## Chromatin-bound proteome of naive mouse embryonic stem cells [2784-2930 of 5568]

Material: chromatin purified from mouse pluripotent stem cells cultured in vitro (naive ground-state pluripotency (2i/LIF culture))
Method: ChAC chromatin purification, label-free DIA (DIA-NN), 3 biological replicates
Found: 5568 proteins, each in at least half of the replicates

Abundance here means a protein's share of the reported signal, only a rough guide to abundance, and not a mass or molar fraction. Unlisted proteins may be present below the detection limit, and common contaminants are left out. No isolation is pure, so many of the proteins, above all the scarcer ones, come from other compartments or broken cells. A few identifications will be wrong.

Stn1, CST complex subunit STN1 [Q8K2X3]: 7.3 ppm
Mrpl16, Large ribosomal subunit protein uL16m [Q99N93]: 7.3 ppm
Rtf2, Replication termination factor 2 [Q99K95]: 7.3 ppm
Tanc1, Protein TANC1 [Q0VGY8]: 7.3 ppm
Casp8ap2, CASP8-associated protein 2 [Q9WUF3]: 7.3 ppm
Acad9, Complex I assembly factor ACAD9, mitochondrial [Q8JZN5]: 7.3 ppm
Zfp36l1, mRNA decay activator protein ZFP36L1 [P23950]: 7.3 ppm
Mras, Ras-related protein M-Ras [O08989]: 7.3 ppm
Polb, DNA polymerase beta [Q8K409]: 7.3 ppm
Ubxn4, UBX domain-containing protein 4 [Q8VCH8]: 7.3 ppm
Enkd1, Enkurin domain-containing protein 1 [Q7TSV9]: 7.3 ppm
Taco1, Translational activator of cytochrome c oxidase 1 [Q8K0Z7]: 7.3 ppm
Ccp110, Centriolar coiled-coil protein of 110 kDa [Q7TSH4]: 7.3 ppm
Eif4g3, Eukaryotic translation initiation factor 4 gamma 3 [Q80XI3]: 7.3 ppm
Glce, D-glucuronyl C5-epimerase [Q9EPS3]: 7.3 ppm
Ncoa4, Nuclear receptor coactivator 4 [Q5U4H9]: 7.3 ppm
Uchl3, Ubiquitin carboxyl-terminal hydrolase isozyme L3 [Q9JKB1]: 7.2 ppm
Yju2, Splicing factor YJU2 [Q9D6J3]: 7.2 ppm
Nedd8, Ubiquitin-like protein NEDD8 [P29595]: 7.2 ppm
Lnpk, Endoplasmic reticulum junction formation protein lunapark [Q7TQ95]: 7.2 ppm
Myo1e, Unconventional myosin-Ie [E9Q634]: 7.2 ppm
Cd2ap, CD2-associated protein [Q9JLQ0]: 7.2 ppm
Nhlrc2, NHL repeat-containing protein 2 [Q8BZW8]: 7.2 ppm, found in 2 of 3
Capzb, F-actin-capping protein subunit beta [P47757]: 7.2 ppm
Gipc1, PDZ domain-containing protein GIPC1 [Q9Z0G0]: 7.2 ppm
Brwd3, Bromodomain and WD repeat-containing protein 3 [A2AHJ4]: 7.2 ppm
Poldip2, Polymerase delta-interacting protein 2 [Q91VA6]: 7.2 ppm
Snrnp35, U11/U12 small nuclear ribonucleoprotein 35 kDa protein [Q9D384]: 7.2 ppm
Hacd3, Very-long-chain (3R)-3-hydroxyacyl-CoA dehydratase 3 [Q8K2C9]: 7.2 ppm
Atl2, Atlastin-2 [Q6PA06]: 7.1 ppm
Pik3c3, Phosphatidylinositol 3-kinase catalytic subunit type 3 [Q6PF93]: 7.1 ppm
Oxct1, Succinyl-CoA:3-ketoacid coenzyme A transferase 1, mitochondrial [Q9D0K2]: 7.1 ppm
Samm50, Sorting and assembly machinery component 50 homolog [Q8BGH2]: 7.1 ppm
Fdft1, Squalene synthase [P53798]: 7.1 ppm
Atp5pd, ATP synthase peripheral stalk subunit d, mitochondrial [Q9DCX2]: 7.1 ppm
Bckdha, 2-oxoisovalerate dehydrogenase subunit alpha, mitochondrial [P50136]: 7.1 ppm
Bsg, Basigin [P18572]: 7.1 ppm
Nme7, Nucleoside diphosphate kinase homolog 7 [Q9QXL8]: 7.1 ppm
Dock1, Dedicator of cytokinesis protein 1 [Q8BUR4]: 7.1 ppm
Rab5b, Ras-related protein Rab-5B [P61021]: 7.1 ppm
Edf1, Endothelial differentiation-related factor 1 [Q9JMG1]: 7.1 ppm
Mrps22, Small ribosomal subunit protein mS22 [Q9CXW2]: 7.1 ppm
Mms19, MMS19 nucleotide excision repair protein homolog [Q9D071]: 7.1 ppm
Pdlim5, PDZ and LIM domain protein 5 [Q8CI51]: 7.1 ppm
Arid4b, AT-rich interactive domain-containing protein 4B [A2CG63]: 7 ppm
Ino80c, INO80 complex subunit C [Q8BHA0]: 7 ppm
Mpg, DNA-3-methyladenine glycosylase [Q04841]: 7 ppm
Stk4, Serine/threonine-protein kinase 4 [Q9JI11]: 7 ppm
Morc1, MORC family CW-type zinc finger protein 1 [Q9WVL5]: 7 ppm
Tnpo3, Transportin-3 [Q6P2B1]: 7 ppm
Rab2a, Ras-related protein Rab-2A [P53994]: 7 ppm
Herc4, Probable E3 ubiquitin-protein ligase HERC4 [Q6PAV2]: 7 ppm
Sar1a, Small COPII coat GTPase SAR1A [P36536]: 7 ppm
Parvb, Beta-parvin [Q9ES46]: 7 ppm
Lrch2, Leucine-rich repeat and calponin homology domain-containing protein 2 [Q3UMG5]: 7 ppm
Zbtb11, Zinc finger and BTB domain-containing protein 11 [G5E8B9]: 7 ppm
Reps1, RalBP1-associated Eps domain-containing protein 1 [O54916]: 7 ppm
Nsmce1, Non-structural maintenance of chromosomes element 1 homolog [Q9D720]: 7 ppm
Bcat2, Branched-chain-amino-acid aminotransferase, mitochondrial [O35855]: 7 ppm
Bcas3, BCAS3 microtubule associated cell migration factor [Q8CCN5]: 7 ppm
Armcx1, Armadillo repeat-containing X-linked protein 1 [Q9CX83]: 7 ppm
Pik3c2a, Phosphatidylinositol 4-phosphate 3-kinase C2 domain-containing subunit alpha [Q61194]: 7 ppm
Sec24b, Sec24-related gene family, member B (S. cerevisiae) [Q80ZX0]: 7 ppm
Wfs1, Wolframin [P56695]: 7 ppm
Ccdc85c, Coiled-coil domain-containing protein 85C [E9Q6B2]: 7 ppm
Sec31a, Protein transport protein Sec31A [Q3UPL0]: 7 ppm
Znf385a, Zinc finger protein 385A [Q8VD12]: 7 ppm
Hexim1, Protein HEXIM1 [Q8R409]: 7 ppm
Mrps9, Small ribosomal subunit protein uS9m [Q9D7N3]: 7 ppm
Peg3, Paternally-expressed gene 3 protein [Q3URU2]: 6.9 ppm
Ccdc22, Coiled-coil domain-containing protein 22 [Q9JIG7]: 6.9 ppm
Phf23, PHD finger protein 23 [Q8BSN5]: 6.9 ppm
Chd6, Chromodomain-helicase-DNA-binding protein 6 [A3KFM7]: 6.9 ppm
Cks2, Cyclin-dependent kinases regulatory subunit 2 [P56390]: 6.9 ppm
Zcchc7, Zinc finger CCHC domain-containing protein 7 [B1AX39]: 6.9 ppm
Cep295, Centrosomal protein of 295 kDa [Q8BQ48]: 6.9 ppm
Med6, Mediator of RNA polymerase II transcription subunit 6 [Q921D4]: 6.9 ppm
Firrm, FIGNL1-interacting regulator of recombination and mitosis [Q3TQQ9]: 6.9 ppm
Gkap1, G kinase-anchoring protein 1 [Q9JMB0]: 6.9 ppm
Prkrip1, PRKR-interacting protein 1 [Q9CWV6]: 6.9 ppm
Kmt5a, N-lysine methyltransferase KMT5A [Q2YDW7]: 6.9 ppm
Med26, Mediator of RNA polymerase II transcription subunit 26 [Q7TN02]: 6.9 ppm
Ipo4, Importin-4 [Q8VI75]: 6.9 ppm
Bbx, HMG box transcription factor BBX [Q8VBW5]: 6.9 ppm
Haus1, HAUS augmin-like complex subunit 1 [Q8BHX1]: 6.9 ppm
Kiaa2013, Uncharacterized protein KIAA2013 [Q91X21]: 6.8 ppm
Birc5, Baculoviral IAP repeat-containing protein 5 [O70201]: 6.8 ppm
Tmppe, Transmembrane protein with metallophosphoesterase domain [D3Z286]: 6.8 ppm
Sacm1l, Phosphatidylinositol-3-phosphatase SAC1 [Q9EP69]: 6.8 ppm
Med29, Mediator of RNA polymerase II transcription subunit 29 [Q9DB91]: 6.8 ppm
Acp1, Low molecular weight phosphotyrosine protein phosphatase [Q9D358]: 6.8 ppm
Arxes1/Arxes2, Adipocyte-related X-chromosome expressed sequence 1 [C0HK79]: 6.8 ppm
Agfg1, Arf-GAP domain and FG repeat-containing protein 1 [Q8K2K6]: 6.8 ppm
Arpc3, Actin-related protein 2/3 complex subunit 3 [Q9JM76]: 6.8 ppm
Zng1, Zinc-regulated GTPase metalloprotein activator 1 [Q8VEH6]: 6.8 ppm
Rnh1, Ribonuclease inhibitor [Q91VI7]: 6.8 ppm
Hsbp1, Heat shock factor-binding protein 1 [Q9CQZ1]: 6.8 ppm
Gpatch2, G patch domain-containing protein 2 [Q7TQC7]: 6.8 ppm
Atrip, ATR-interacting protein [Q8BMG1]: 6.8 ppm
Ift80, Intraflagellar transport protein 80 homolog [Q8K057]: 6.8 ppm
Nav2, Neuron navigator 2 [V9GXT3]: 6.8 ppm
Ndufa9, NADH dehydrogenase [ubiquinone] 1 alpha subcomplex subunit 9, mitochondrial [Q9DC69]: 6.8 ppm
Eif3j1/Eif3j2, Eukaryotic translation initiation factor 3 subunit J-A [Q3UGC7]: 6.8 ppm
Cars1, Cysteine--tRNA ligase, cytoplasmic [Q9ER72]: 6.8 ppm
Baiap2, BAR/IMD domain-containing adapter protein 2 [Q8BKX1]: 6.7 ppm
Srgap2, SLIT-ROBO Rho GTPase-activating protein 2 [Q91Z67]: 6.7 ppm
Taf4b, Transcription initiation factor TFIID subunit 4B [G5E8Z2]: 6.7 ppm
Mib1, E3 ubiquitin-protein ligase MIB1 [Q80SY4]: 6.7 ppm
Pih1d1, PIH1 domain-containing protein 1 [Q9CQJ2]: 6.7 ppm
Pias2, E3 SUMO-protein ligase PIAS2 [Q8C5D8]: 6.7 ppm
Grk6, G protein-coupled receptor kinase 6 [O70293]: 6.7 ppm
Klc2, Kinesin light chain 2 [O88448]: 6.7 ppm
Cep85, Centrosomal protein of 85 kDa [Q8BMK0]: 6.7 ppm
Sapcd2, Suppressor APC domain-containing protein 2 [Q9D818]: 6.7 ppm
Cenpx, Centromere protein X [Q8C4X1]: 6.7 ppm
Anxa11, Annexin A11 [P97384]: 6.7 ppm
Clic4, Chloride intracellular channel protein 4 [Q9QYB1]: 6.7 ppm
Gpd2, Glycerol-3-phosphate dehydrogenase, mitochondrial [Q64521]: 6.7 ppm
Vcl, Vinculin [Q64727]: 6.7 ppm
Ppil2, RING-type E3 ubiquitin-protein ligase PPIL2 [Q9D787]: 6.7 ppm
N4bp2, NEDD4-binding protein 2 [F8VQG7]: 6.7 ppm
Mrpl45, Large ribosomal subunit protein mL45 [Q9D0Q7]: 6.7 ppm
Dbnl, Drebrin-like protein [Q62418]: 6.7 ppm
Map4k3, Mitogen-activated protein kinase kinase kinase kinase 3 [Q99JP0]: 6.7 ppm
Mettl3, N(6)-adenosine-methyltransferase catalytic subunit METTL3 [Q8C3P7]: 6.7 ppm
Cers4, Ceramide synthase 4 [Q9D6J1]: 6.7 ppm
Rc3h1, Roquin-1 [Q4VGL6]: 6.7 ppm
Nucks1, Nuclear ubiquitous casein and cyclin-dependent kinase substrate 1 [Q80XU3]: 6.7 ppm
Rcor1, REST corepressor 1 [Q8CFE3]: 6.7 ppm
Arf4, ADP-ribosylation factor 4 [P61750]: 6.7 ppm
Psmd1, 26S proteasome non-ATPase regulatory subunit 1 [Q3TXS7]: 6.7 ppm
Scamp3, Secretory carrier-associated membrane protein 3 [O35609]: 6.7 ppm
Clk2, Dual specificity protein kinase CLK2 [O35491]: 6.7 ppm
Gpx4, Phospholipid hydroperoxide glutathione peroxidase GPX4 [O70325]: 6.7 ppm
Agpat4, 1-acyl-sn-glycerol-3-phosphate acyltransferase delta [Q8K4X7]: 6.6 ppm
Ppm1g, Protein phosphatase 1G [Q61074]: 6.6 ppm
Znf496, Zinc finger protein 496 [Q5SXI5]: 6.6 ppm
Vps29, Vacuolar protein sorting-associated protein 29 [Q9QZ88]: 6.6 ppm
Strap, Serine-threonine kinase receptor-associated protein [Q9Z1Z2]: 6.6 ppm
Epha4, Ephrin type-A receptor 4 [Q03137]: 6.6 ppm
Spg7, Mitochondrial inner membrane m-AAA protease component paraplegin [Q3ULF4]: 6.6 ppm
L3mbtl3, Lethal(3)malignant brain tumor-like protein 3 [Q8BLB7]: 6.6 ppm
Prdm15, PR domain zinc finger protein 15 [E9Q8T2]: 6.6 ppm
Cenpl, Centromere protein L [Q3U3S3]: 6.6 ppm
Rab23, Ras-related protein Rab-23 [P35288]: 6.6 ppm
Pdk3, [Pyruvate dehydrogenase (acetyl-transferring)] kinase isozyme 3, mitochondrial [Q922H2]: 6.6 ppm
Tsg101, Tumor susceptibility gene 101 protein [Q61187]: 6.6 ppm